Title: Acid-sensing ion channel 1 (Asic1) in Mus musculus [Q6NXK8]

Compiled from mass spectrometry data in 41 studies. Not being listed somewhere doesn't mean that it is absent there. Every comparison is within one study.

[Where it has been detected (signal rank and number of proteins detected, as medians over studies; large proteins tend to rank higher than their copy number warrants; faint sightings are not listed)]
• femur [no. 1600 of 6200 (1 study)]
• forearm bone [no. 1800 of 6400 (1 study)]
• pelvis [no. 1900 of 6100 (1 study)]
• striatum [no. 2900 of 6500 (5 studies, 2200 to 3500)]
• calvaria [no. 2800 of 4600 (1 study)]
• cerebral cortex [no. 3500 of 6800 (6 studies, 2700 to 4000)]
• cerebellum [no. 3500 of 6800 (2 studies, 2500 to 4500)]
• brain [no. 3500 of 6400 (16 studies, middle half 3100 to 4300)]
• hypothalamus [no. 3800 of 7100 (2 studies, 3400 to 4300)]
• prefrontal cortex [no. 3300 of 5100 (3 studies, 2800 to 4000)]
• cortex [no. 3800 of 6700 (1 study)]
• hippocampus [no. 3900 of 7000 (4 studies, 2900 to 5800)]
• thalamus [no. 4700 of 8800 (1 study)]
• primary neurons [no. 5300 of 9200 (1 study)]
• cortical neurons [no. 5400 of 8600 (1 study)]
• hippocampal neurons [no. 5300 of 8000 (1 study)]

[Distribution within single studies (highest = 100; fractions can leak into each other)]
• tectum 100, frontal cortex 88, striatum 73, olfactory bulb 70, down to hippocampus 44

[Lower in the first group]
• spared nerve injury vs sham, 14 days after surgery — L3-5 dorsal root ganglia of 4-week-old female mice — 1.5x (n=5)

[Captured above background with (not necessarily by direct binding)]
• PSD95 intrabody-TurboID vs control TurboID, wild-type mice, 1 month — biotinylated proteins captured from hippocampal CA1 pyramidal neurons of mice — 3.9x (n=4)
• PSD95 intrabody-TurboID vs control TurboID, AppNL-G-F mice, 1 month — biotinylated proteins captured from hippocampal CA1 pyramidal neurons of mice — 4.9x (n=4)
• PSD95 intrabody-TurboID vs control TurboID, wild-type mice, 6 months — biotinylated proteins captured from hippocampal CA1 pyramidal neurons of mice — 3x (n=4)
• PSD95 intrabody-TurboID vs control TurboID, AppNL-G-F mice, 6 months — biotinylated proteins captured from hippocampal CA1 pyramidal neurons of mice — 2.6x (n=4); this study has 3 more such comparisons

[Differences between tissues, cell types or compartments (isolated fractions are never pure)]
• dorsal spinal cord vs dorsal root ganglia — Mus musculus — 4x higher (n=6)

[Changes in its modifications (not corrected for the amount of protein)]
• S497 phosphorylation (Q6NXK8): TrkC D240A;D242A knock-in vs wild type — cortex of 4-6 week-old mice — 1.5x higher (n=4)